**Bos taurus YAP1, Transcriptional coactivator YAP1**

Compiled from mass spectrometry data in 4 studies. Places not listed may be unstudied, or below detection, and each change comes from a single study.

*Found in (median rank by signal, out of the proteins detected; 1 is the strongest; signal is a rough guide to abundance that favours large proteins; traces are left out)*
- testis; rank 1100 of 4400 (1 study)
- granulosa cells; rank 2400 of 4100 (1 study)
- arcuate nucleus; rank 2500 of 4300 (1 study)

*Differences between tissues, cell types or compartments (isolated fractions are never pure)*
- ovarian cortex vs ovarian medulla [Bos taurus decellularized extracellular matrix]: 1.8× higher (n=10)